Isg15 (Ubiquitin-like protein ISG15) in Mus musculus [Q64339] (entries 1 to 161 of 323)

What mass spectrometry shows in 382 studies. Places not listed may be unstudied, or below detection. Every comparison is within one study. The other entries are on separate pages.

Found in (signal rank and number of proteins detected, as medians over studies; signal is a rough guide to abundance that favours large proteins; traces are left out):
* cecal submucosal edema: no. 35 of 2100 (1 study)
* pericytes: no. 60 of 5000 (1 study)
* spinal cord macrophages: no. 330 of 8400 (1 study)
* cultured microglia: no. 430 of 7000 (1 study)
* jejunum: no. 480 of 7600 (2 studies, 370 to 600)
* cerebral microvessels: no. 320 of 2300 (1 study)
* splenic red pulp macrophages: no. 580 of 6400 (1 study)
* preosteoclasts: no. 620 of 5600 (1 study)
* kidney glomerulus: no. 780 of 8800 (1 study)
* small intestine: no. 640 of 6000 (2 studies, 130 to 1200)
* femur: no. 660 of 6200 (1 study)
* primary hepatocytes: no. 610 of 4900 (2 studies, 440 to 790)
* forearm bone: no. 710 of 6400 (1 study)
* bone marrow: no. 600 of 4400 (4 studies, 130 to 820)
* pelvis: no. 740 of 6100 (1 study)
* adipose tissue: no. 780 of 6500 (1 study)
* intestinal epithelial cells: no. 830 of 7300 (1 study)
* subcutaneous white adipose tissue: no. 790 of 6100 (3 studies, 660 to 990)
* brain endothelial cells: no. 620 of 3700 (6 studies, 400 to 1800)
* reticulocytes: no. 460 of 2000 (1 study)
* marginal zone B cells: no. 720 of 4900 (1 study)
* splenic marginal zone B cells: no. 730 of 4900 (1 study)
* spleen T cells: no. 650 of 3300 (1 study)
* saliva: no. 600 of 2700 (1 study)
* cerebrospinal fluid: no. 600 of 2800 (1 study)
* thymus: no. 1000 of 7800 (3 studies, 530 to 1900)
* large intestine: no. 1000 of 7300 (1 study)
* ascites: no. 470 of 1500 (2 studies, 300 to 630)
* gonadal adipose tissue: no. 980 of 6400 (1 study)
* fibroblasts: no. 850 of 4800 (1 study)
* bone marrow-derived macrophages: no. 900 of 5100 (11 studies, middle half 220 to 1700)
* sciatic nerve: no. 1100 of 7000 (3 studies, 840 to 1100)
* glomerulus: no. 1100 of 6100 (5 studies, 340 to 2500)
* intestinal crypts: no. 920 of 4100 (1 study)
* spleen: no. 1100 of 6300 (12 studies, middle half 710 to 1600)
* aorta: no. 990 of 4400 (3 studies, 990 to 1300)
* epididymal white adipose tissue: no. 1200 of 6200 (3 studies, 550 to 2300)
* lung: no. 1200 of 5700 (19 studies, middle half 710 to 1900)
* blood plasma: no. 500 of 960 (7 studies, 220 to 860)
* splenic CD4+ T cells: no. 680 of 1700 (1 study)
* embryonic fibroblasts: no. 1200 of 5000 (15 studies, middle half 870 to 2900)
* calvaria: no. 1100 of 4600 (1 study)
* neuroblastoma tumor: no. 1600 of 8200 (2 studies, 1500 to 1600)
* bEnd.3 cells: no. 1300 of 5300 (2 studies, 700 to 1800)
* glomeruli: no. 1700 of 9700 (1 study)
* gonadal white adipocytes: no. 1600 of 7600 (1 study)
* hepatocytes: no. 1300 of 5300 (4 studies, 510 to 3400)
* CD4+ T cells: no. 1500 of 6600 (8 studies, middle half 1300 to 2300)
* ovary: no. 1600 of 7900 (1 study)
* visceral adipose tissue: no. 1500 of 6300 (2 studies, 560 to 2300)
* cortex: no. 1500 of 6700 (1 study)
* dorsal root ganglion: no. 1700 of 7900 (3 studies, 1600 to 3400)
* skeletal muscle endothelial cells: no. 530 of 810 (1 study)
* left atrium: no. 1400 of 5300 (2 studies, 1100 to 1600)
* CD8+ T cells: no. 1600 of 6600 (13 studies, middle half 990 to 1900)
* subcutaneous adipose tissue: no. 1500 of 6200 (2 studies, 600 to 2500)
* intestine: no. 1700 of 7600 (3 studies, 1600 to 3900)
* urine: no. 880 of 2000 (1 study)
* Hoxb8-derived macrophages: no. 1400 of 5100 (2 studies, 310 to 2500)
* lung tumor: no. 1500 of 5500 (1 study)
* liver endothelial cells: no. 1300 of 4100 (1 study)
* lung neutrophils: no. 1300 of 4200 (1 study)
* heart: no. 1400 of 4400 (22 studies, middle half 990 to 2200)
* mesangial cells: no. 1200 of 3500 (1 study)
* colon: no. 1600 of 6100 (6 studies, 480 to 2300)
* RAW264.7 cells: no. 1600 of 5500 (2 studies, 1100 to 2200)
* skin fibroblasts: no. 1600 of 5400 (1 study)
* right atrium: no. 1600 of 5500 (2 studies, 1100 to 2200)
* liver: no. 1600 of 5300 (61 studies, middle half 1200 to 2100)
* liver-recruited macrophages: no. 1500 of 4600 (1 study)
* nucleus pulposus: no. 1500 of 4300 (1 study)
* brown adipose tissue: no. 1600 of 5000 (8 studies, middle half 1100 to 1900)
* natural killer cells: no. 1600 of 4600 (2 studies, 380 to 2800)
* CT26 cells: no. 1100 of 2100 (1 study)
* liver sinusoidal endothelial cells: no. 1900 of 6500 (1 study)
* soleus muscle: no. 1700 of 4800 (5 studies, 1400 to 2900)
* kidney: no. 1900 of 5900 (15 studies, middle half 1500 to 2600)
* cardiomyocytes: no. 1800 of 5500 (1 study)
* microglia: no. 1800 of 5600 (10 studies, middle half 1600 to 2100)
* peritoneal macrophages: no. 2000 of 6800 (1 study)
* macrophages: no. 1900 of 5500 (2 studies, 1700 to 2000)
* synovial fluid cells: no. 1400 of 3100 (1 study)
* pancreas: no. 2200 of 7400 (2 studies, 1800 to 2600)
* blood myeloid cells: no. 2000 of 6000 (1 study)
* right ventricle: no. 1900 of 4800 (4 studies, 1400 to 2400)
* cortical thymic epithelial cells: no. 1500 of 2900 (1 study)
* left ventricle: no. 1900 of 4900 (4 studies, 1700 to 2300)
* naive CD8+ T cells: no. 1900 of 4700 (2 studies, 1800 to 2000)
* hypothalamus: no. 2300 of 6700 (4 studies, 940 to 3100)
* T cells: no. 2000 of 5100 (2 studies, 1500 to 2600)
* fetal liver HSPCs: no. 1800 of 3800 (1 study)
* podocytes: no. 2500 of 7400 (1 study)
* skeletal muscle: no. 1800 of 3600 (5 studies, 1100 to 4300)
* gastrocnemius muscle: no. 2000 of 4100 (3 studies, 740 to 3600)
* stomach: no. 2700 of 7700 (3 studies, 1800 to 3600)
* calvarial osteoblasts: no. 2200 of 4800 (1 study)
* immortalized bone marrow-derived macrophages: no. 2100 of 4400 (5 studies, 740 to 3300)
* 3T3-L1 adipocytes: no. 1700 of 3000 (1 study)
* cortical cultures: no. 2100 of 4200 (1 study)
* glomerular endothelial cells: no. 2000 of 4000 (1 study)
* forebrain: no. 2800 of 7600 (1 study)
* cortical cultures (Mus musculus with Human alphaherpesvirus 1): no. 2100 of 4100 (1 study)
* cancer-associated fibroblasts: no. 2400 of 5500 (1 study)
* quadriceps muscle: no. 2300 of 4700 (2 studies, 1500 to 3000)
* bone marrow-derived dendritic cells (Mus musculus with Murine coronavirus): no. 1700 of 2600 (1 study)
* cytotoxic T cells: no. 2700 of 6600 (1 study)
* naive CD4+ T cells: no. 1900 of 3100 (1 study)
* tibialis anterior muscle: no. 1800 of 2800 (1 study)
* mammary xenograft tumor (Homo sapiens with Mus musculus): no. 3100 of 8100 (1 study)
* osteoclasts: no. 2100 of 3400 (1 study)
* circle of Willis: no. 2300 of 4000 (1 study)
* T-cell blasts: no. 2300 of 4100 (1 study)
* activated B cells: no. 3200 of 7800 (2 studies, 3200 to 3300)
* thoracic aorta: no. 3300 of 7900 (1 study)
* activated splenocytes: no. 2600 of 5000 (1 study)
* cecum: no. 2400 of 4200 (1 study)
* MutuDC cells: no. 3000 of 6400 (1 study)
* bone marrow monocytes: no. 2400 of 4100 (1 study)
* Hoxb8-derived neutrophils: no. 2400 of 3900 (1 study)
* spinal cord: no. 2800 of 5400 (2 studies, 1500 to 4100)
* activated CD4+ T cells: no. 2600 of 4600 (2 studies, 2000 to 3200)
* muscle: no. 2300 of 3500 (1 study)
* J774A.1 cells: no. 3000 of 5900 (1 study)
* diaphragm: no. 3100 of 6100 (1 study)
* spleen B cells: no. 3100 of 5900 (2 studies, 2500 to 3600)
* BV-2 cells: no. 3100 of 6100 (4 studies, 1400 to 3700)
* heart left ventricle: no. 2700 of 4600 (2 studies)
* gastric epithelial cells: no. 2700 of 4400 (1 study)
* B cells: no. 3200 of 6000 (3 studies, 1500 to 3800)
* paw skin: no. 3600 of 6900 (2 studies, 3400 to 3800)
* ileum: no. 3400 of 6100 (1 study)
* lineage-negative bone marrow cells: no. 2700 of 4000 (1 study)
* GT1-7 cells: no. 2800 of 4200 (1 study)
* hippocampus: no. 3600 of 7000 (4 studies, 840 to 4100)
* brain: no. 3800 of 7400 (9 studies, middle half 3100 to 4600)
* testis: no. 4100 of 8400 (1 study)
* proximal colon: no. 3600 of 5900 (1 study)
* astrocytes: no. 3900 of 6800 (2 studies, 3800 to 4000)
* retina: no. 4200 of 7700 (1 study)
* cerebral cortex: no. 4100 of 7000 (3 studies, 3900 to 4200)
* lymph node T cells: no. 4100 of 7000 (1 study)
* mast cells: no. 4200 of 6600 (1 study)
* prefrontal cortex: no. 4000 of 6200 (1 study)
* distal colon: no. 4000 of 6000 (1 study)
* kidney tubules: no. 4000 of 6100 (2 studies, 3700 to 4400)
* lung fibroblasts: no. 4400 of 7100 (1 study)
* pancreatic islets: no. 4400 of 7200 (4 studies, 3500 to 5200)
* IMG microglial cells: no. 5200 of 8300 (1 study)
* Hepa 1-6 cells: no. 5100 of 7800 (1 study)
* B16-F10 cells: no. 5000 of 7400 (1 study)
* thalamus: no. 6100 of 8800 (1 study)

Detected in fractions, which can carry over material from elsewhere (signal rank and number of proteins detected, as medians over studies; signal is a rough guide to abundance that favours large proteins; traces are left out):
* blood serum, VLDL: no. 72 of 960 (1 study)
* brain microvessels, microvascular fragments: no. 300 of 9100 (1 study)
* lung, nuclear extract: no. 470 of 7400 (1 study)
* gonadal white adipocytes, culture medium: no. 470 of 6900 (1 study)
* pancreatic cancer cells, culture medium: no. 320 of 2800 (1 study)
* bone marrow-derived macrophages, extracellular vesicles: no. 200 of 830 (1 study)
* primary hepatocytes, insoluble fraction: no. 430 of 2200 (1 study)
* blood plasma, extracellular vesicles: no. 420 of 1500 (1 study)
* liver, nuclear extract: no. 960 of 6500 (1 study)
* lung, soluble fraction: no. 550 of 1900 (1 study)